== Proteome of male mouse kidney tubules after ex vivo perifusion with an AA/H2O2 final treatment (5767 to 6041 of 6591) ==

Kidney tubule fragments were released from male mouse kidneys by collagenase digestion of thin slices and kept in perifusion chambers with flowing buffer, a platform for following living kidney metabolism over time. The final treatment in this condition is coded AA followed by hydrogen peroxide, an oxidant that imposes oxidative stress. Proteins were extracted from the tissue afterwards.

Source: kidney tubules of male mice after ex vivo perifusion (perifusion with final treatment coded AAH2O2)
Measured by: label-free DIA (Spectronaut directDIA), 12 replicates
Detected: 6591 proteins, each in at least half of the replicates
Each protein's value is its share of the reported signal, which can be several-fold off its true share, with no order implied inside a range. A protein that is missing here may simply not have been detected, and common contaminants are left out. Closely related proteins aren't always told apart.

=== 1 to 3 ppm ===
2410002F23Rik (RIKEN cDNA 2410002F23 gene); Aaas (Aladin); Abcb1b (ATP-dependent translocase ABCB1); Abhd2 (Monoacylglycerol lipase ABHD2); Abl1 (Tyrosine-protein kinase ABL1); Aig1 (Androgen-induced gene 1 protein); Akap12 (A-kinase anchor protein 12); Akap13 (A-kinase anchor protein 13); Ambra1 (Activating molecule in BECN1-regulated autophagy protein 1); Ankle2 (Ankyrin repeat and LEM domain-containing protein 2); Ankmy2 (Ankyrin repeat and MYND domain-containing protein 2); Apc (Adenomatous polyposis coli protein); Arhgap21 (Rho GTPase-activating protein 21); Arhgap29 (Rho GTPase-activating protein 29); Arhgef10l (Rho guanine nucleotide exchange factor 10-like protein); Arsk (Arylsulfatase K); Asap1 (Arf-GAP with SH3 domain, ANK repeat and PH domain-containing protein 1); Atp1b2 (Sodium/potassium-transporting ATPase subunit beta-2); Bcar3 (Breast cancer anti-estrogen resistance protein 3 homolog); Bcl7b (B-cell CLL/lymphoma 7 protein family member B); Bet1 (BET1 homolog).
Bicd2 (Protein bicaudal D homolog 2); Bltp1 (Bridge-like lipid transfer protein family member 1); Bnip2 (BCL2/adenovirus E1B 19 kDa protein-interacting protein 2); Bod1l (Biorientation of chromosomes in cell division protein 1-like 1); Bptf (Bromodomain PHD finger transcription factor); Brd7 (Bromodomain-containing protein 7); C8a (Complement component C8 alpha chain); Ccdc160 (Coiled-coil domain-containing protein 160); Ccdc186 (Coiled-coil domain-containing protein 186); Ccdc85c (Coiled-coil domain-containing protein 85C); Cdc40 (Pre-mRNA-processing factor 17); Cdc42ep1 (Cdc42 effector protein 1); Cdh5 (Cadherin-5); Cdk13 (Cyclin-dependent kinase 13); Cdkn1c (Cyclin-dependent kinase inhibitor 1C); Cebpz (CCAAT/enhancer-binding protein zeta); Chd2 (Chromodomain-helicase-DNA-binding protein 2); Cln8 (Protein CLN8); Cnnm4 (Metal transporter CNNM4); Col12a1 (Collagen alpha-1(XII) chain); Coro2b (Coronin-2B).
Cox17 (Cytochrome c oxidase copper chaperone); Crb2 (Protein crumbs homolog 2); Crebbp (Histone lysine acetyltransferase CREBBP); Crybg1 (Crystallin beta-gamma domain containing 1); Ctcf (Transcriptional repressor CTCF); Cwc27 (Spliceosome-associated protein CWC27 homolog); Cyp2c23 (Cytochrome P450 2C44); Cyp7b1 (Cytochrome P450 7B1); Cyrib (CYFIP-related Rac1 interactor B); Dcun1d4 (DCN1-like protein 4); Dennd1b (DENN domain-containing protein 1B); Dennd3 (DENN domain-containing protein 3); Dennd5b (DENN domain-containing protein 5B); Dffa (DNA fragmentation factor subunit alpha); Dhx35 (RNA helicase); Dhx57 (Putative ATP-dependent RNA helicase DHX57); Dido1 (Death-inducer obliterator 1); Dis3l (DIS3-like exonuclease 1); Dnaaf9 (Dynein axonemal assembly factor 9); Dnajb14 (DnaJ homolog subfamily B member 14); Dnajc16 (DnaJ homolog subfamily C member 16).
Dock6 (Dedicator of cytokinesis protein 6); Dvl3 (Segment polarity protein dishevelled homolog DVL-3); Dync2i2 (Cytoplasmic dynein 2 intermediate chain 2); Ecd (Protein ecdysoneless homolog); Eeig1 (Early estrogen-induced gene 1 protein); Ehmt1 (Histone-lysine N-methyltransferase EHMT1); Ell (RNA polymerase II elongation factor ELL); Emcn (Endomucin); Epg5 (Ectopic P granules protein 5 homolog); Erbb3 (Receptor tyrosine-protein kinase erbB-3); Ercc1 (DNA excision repair protein ERCC-1); Fam120c (Constitutive coactivator of PPAR-gamma-like protein 2); Fam241a (Uncharacterized protein FAM241A); Fas (Tumor necrosis factor receptor superfamily member 6); Fat1 (FAT atypical cadherin 1); Fndc3b (Fibronectin type III domain-containing protein 3B); Focad (Focadhesin); Fras1 (Extracellular matrix organizing protein FRAS1); Fryl (FRY like transcription coactivator); Gcc1 (GRIP and coiled-coil domain-containing protein 1); Gga3 (ADP-ribosylation factor-binding protein GGA3).
Ggps1 (Geranylgeranyl pyrophosphate synthase); Gkap1 (G kinase-anchoring protein 1); Glipr2 (Golgi-associated plant pathogenesis-related protein 1); Gnl2 (Nucleolar GTP-binding protein 2); Gramd2b (GRAM domain-containing protein 2B); Gsdme (Gasdermin-E); Gstm4 (Glutathione S-transferase Mu 4); Helb (DNA helicase B); Herc1 (HECT and RLD domain containing E3 ubiquitin protein ligase family member 1); Htra1 (Serine protease HTRA1); Igf2bp1 (Insulin-like growth factor 2 mRNA-binding protein 1); Inpp5j (Phosphatidylinositol 4,5-bisphosphate 5-phosphatase A); Irf2bpl (Probable E3 ubiquitin-protein ligase IRF2BPL); Irs2 (Insulin receptor substrate 2); Itga2 (Integrin alpha-2); Itga5 (Integrin alpha-5); Kank4 (KN motif and ankyrin repeat domain-containing protein 4); Kansl3 (KAT8 regulatory NSL complex subunit 3); Kat6a (Histone acetyltransferase KAT6A); Kat7 (Histone acetyltransferase KAT7); Katnb1 (Katanin p80 WD40 repeat-containing subunit B1).
Kcnab2 (Voltage-gated potassium channel subunit beta-2); Kdf1 (Keratinocyte differentiation factor 1); Kdm3b (Lysine-specific demethylase 3B); Lgals9 (Galectin-9); Llgl1 (Lethal(2) giant larvae protein homolog 1); Loxl2 (Lysyl oxidase homolog 2); Lrch1 (Leucine-rich repeat and calponin homology domain-containing protein 1); Lrch4 (Leucine-rich repeat and calponin homology domain-containing protein 4); Lsm12 (Protein LSM12); Luzp1 (Leucine zipper protein 1); Lztr1 (Leucine-zipper-like transcriptional regulator 1); Maco1 (Macoilin); Madd (MAP kinase-activating death domain protein); Map4k2 (Mitogen-activated protein kinase kinase kinase kinase 2); Map4k4 (Mitogen-activated protein kinase kinase kinase kinase 4); Mast2 (Microtubule-associated serine/threonine-protein kinase 2); Mblac2 (Acyl-coenzyme A thioesterase MBLAC2); Mcam (Cell surface glycoprotein MUC18); Mdp1 (Magnesium-dependent phosphatase 1); Med1 (Mediator of RNA polymerase II transcription subunit 1); Med24 (Mediator of RNA polymerase II transcription subunit 24).
Med30 (Mediator of RNA polymerase II transcription subunit 30); Mettl13 (eEF1A lysine and N-terminal methyltransferase); Mgmt (Methylated-DNA--protein-cysteine methyltransferase); Mical1 ([F-actin]-monooxygenase MICAL1); Micall1 (MICAL-like protein 1); Mindy4 (Probable ubiquitin carboxyl-terminal hydrolase MINDY-4); Minpp1 (Multiple inositol polyphosphate phosphatase 1); Mlx (Max-like protein X); Morc2a (ATPase MORC2A); Mpp2 (MAGUK p55 subfamily member 2); Mrgbp (MRG/MORF4L-binding protein); Mrtfb (Myocardin-related transcription factor B); Mvb12a (Multivesicular body subunit 12A); N4bp3 (NEDD4-binding protein 3); Naalad2 (N-acetylated-alpha-linked acidic dipeptidase 2); Nadk (NAD kinase); Nbr1 (Next to BRCA1 gene 1 protein); Ndc1 (Nucleoporin NDC1); Nedd1 (Protein NEDD1); Nek4 (Serine/threonine-protein kinase Nek4); Nostrin (Nostrin).
Npr1 (Atrial natriuretic peptide receptor 1); Nt5c3b (7-methylguanosine phosphate-specific 5'-nucleotidase); Orai1 (Calcium release-activated calcium channel protein 1); Pank3 (Pantothenate kinase 3); Pde3a (cGMP-inhibited 3',5'-cyclic phosphodiesterase 3A); Pdlim1 (PDZ and LIM domain protein 1); Phc3 (Polyhomeotic-like protein 3); Phf3 (PHD finger protein 3); Pi4kb (Phosphatidylinositol 4-kinase beta); Piezo1 (Piezo-type mechanosensitive ion channel component 1); Pik3ca (Phosphatidylinositol 4,5-bisphosphate 3-kinase catalytic subunit alpha isoform); Pinx1 (PIN2/TERF1-interacting telomerase inhibitor 1); Pithd1 (PITH domain-containing protein 1); Pld1 (Phospholipase D1); Plg (Plasminogen); Plod1 (Procollagen-lysine,2-oxoglutarate 5-dioxygenase 1); Plxna1 (Plexin-A1); Pnisr (Arginine/serine-rich protein PNISR); Poglut2 (Protein O-glucosyltransferase 2); Pold1 (DNA polymerase delta catalytic subunit); Pole3 (DNA polymerase epsilon subunit 3).
Polg (DNA polymerase subunit gamma-1); Polr2m (DNA-directed RNA polymerase II subunit GRINL1A); Polr3a (DNA-directed RNA polymerase subunit); Polr3d (DNA-directed RNA polymerase III subunit RPC4); Pomgnt2 (Protein O-linked-mannose beta-1,4-N-acetylglucosaminyltransferase 2); Ppan (Suppressor of SWI4 1 homolog); Ppp1r12b (Protein phosphatase 1 regulatory subunit 12B); Ppp2r5c (Serine/threonine-protein phosphatase 2A 56 kDa regulatory subunit gamma isoform); Prkdc (DNA-dependent protein kinase catalytic subunit); Pten (Phosphatidylinositol 3,4,5-trisphosphate 3-phosphatase and dual-specificity protein phosphatase PTEN); Ptpn4 (Tyrosine-protein phosphatase non-receptor type 4); Q9DAY5 (UPF0669 protein C6orf120 homolog); R3hcc1 (R3H and coiled-coil domain-containing protein 1); R3hdm1 (R3H domain containing 1); R3hdm2 (R3H domain-containing protein 2); Rab11fip2 (Rab11 family-interacting protein 2); Rab38 (Ras-related protein Rab-38); Rabep1 (Rab GTPase-binding effector protein 1); Rasa1 (RAS p21 protein activator 1); Rasal2 (RAS protein activator like 2); Rbfox2 (RNA binding protein fox-1 homolog 2).
Rexo4 (RNA exonuclease 4); Rfc1 (Replication factor C subunit 1); Rftn1 (Raftlin); Rfx5 (DNA-binding protein Rfx5); Rnaseh2a (Ribonuclease H2 subunit A); Rpa3 (Replication protein A 14 kDa subunit); Rpp25l (Ribonuclease P protein subunit p25-like protein); Rps6ka4 (Ribosomal protein S6 kinase alpha-4); Rreb1 (Ras-responsive element-binding protein 1); Rsf1 (Remodeling and spacing factor 1); Rtf2 (Replication termination factor 2); Rxrb (Retinoic acid receptor RXR-beta); Saa1 (Serum amyloid A-1 protein); Sarg (Specifically androgen-regulated gene protein); Sash1 (SAM and SH3 domain-containing protein 1); Scnn1a (Epithelial sodium channel subunit alpha); Scyl3 (Protein-associating with the carboxyl-terminal domain of ezrin); Serac1 (Protein SERAC1); Shkbp1 (SH3KBP1-binding protein 1); Slc1a4 (Neutral amino acid transporter A); Slc27a3 (Long-chain fatty acid transport protein 3).
Slc39a10 (Zinc transporter ZIP10); Slc39a14 (Metal cation symporter ZIP14); Slc5a11 (Sodium/myo-inositol cotransporter 2); Slc5a6 (Sodium-dependent multivitamin transporter); Slx9 (Ribosome biogenesis protein SLX9 homolog); Smarcal1 (SWI/SNF-related matrix-associated actin-dependent regulator of chromatin subfamily A-like protein 1); Smc4 (Structural maintenance of chromosomes protein 4); Smg6 (Telomerase-binding protein EST1A); Smyd3 (Histone-lysine N-methyltransferase SMYD3); Snip1 (Smad nuclear-interacting protein 1); Snrk (SNF-related serine/threonine-protein kinase); Snx14 (Sorting nexin-14); Snx33 (Sorting nexin-33); Sos2 (Son of sevenless homolog 2); Spats2 (Spermatogenesis-associated serine-rich protein 2); Specc1 (Cytospin-B); Spen (Msx2-interacting protein); Stk11 (Serine/threonine-protein kinase STK11); Stk11ip (Serine/threonine-protein kinase 11-interacting protein); Stk4 (Serine/threonine-protein kinase 4); Stom (Stomatin).
Stx17 (Syntaxin-17); Stx2 (Syntaxin-2); Stxbp5l (Syntaxin-binding protein 5-like); Sufu (Suppressor of fused homolog); Surf2 (Surfeit locus protein 2); Sytl4 (Synaptotagmin-like protein 4); Tab1 (TGF-beta-activated kinase 1 and MAP3K7-binding protein 1); Tarbp1 (tRNA (guanosine(18)-2'-O)-methyltransferase TARBP1); Tarbp2 (RISC-loading complex subunit TARBP2); Tceal3 (Transcription elongation factor A protein-like 3); Tex10 (Testis-expressed protein 10); Tgfbi (Transforming growth factor-beta-induced protein ig-h3); Tgs1 (Trimethylguanosine synthase); Thap11 (THAP domain-containing protein 11); Tlcd4 (TLC domain-containing protein 4); Tmem134 (Transmembrane protein 134); Tp53bp1 (TP53-binding protein 1); Trim44 (Tripartite motif-containing protein 44); Trp53rka (non-specific serine/threonine protein kinase); Trpm7 (Transient receptor potential cation channel subfamily M member 7); Ttc27 (Tetratricopeptide repeat protein 27).
Ttpa (Alpha-tocopherol transfer protein); Tubgcp3 (Gamma-tubulin complex component 3); Tut7 (Terminal uridylyltransferase 7); Twf2 (Twinfilin-2); Uck2 (Uridine-cytidine kinase 2); Urb1 (Nucleolar pre-ribosomal-associated protein 1); Utp15 (U3 small nucleolar RNA-associated protein 15 homolog); Utp18 (U3 small nucleolar RNA-associated protein 18 homolog); Utp25 (U3 small nucleolar RNA-associated protein 25 homolog); Utp3 (Something about silencing protein 10); Vezt (Vezatin); Vps41 (Vacuolar protein sorting-associated protein 41 homolog); Wdr59 (GATOR2 complex protein WDR59); Wfdc2 (WAP four-disulfide core domain protein 2); Yju2 (Splicing factor YJU2); Zc3h13 (Zinc finger CCCH domain-containing protein 13); Zc3h7b (Zinc finger CCCH type containing 7B); Zgpat (Zinc finger CCCH-type with G patch domain-containing protein); Zmym2 (Zinc finger MYM-type protein 2); Zmynd8 (Zinc finger, MYND-type containing 8); Znf771 (Zinc finger protein 771).
Znf800 (Zinc finger protein 800); Znf830 (Zinc finger protein 830).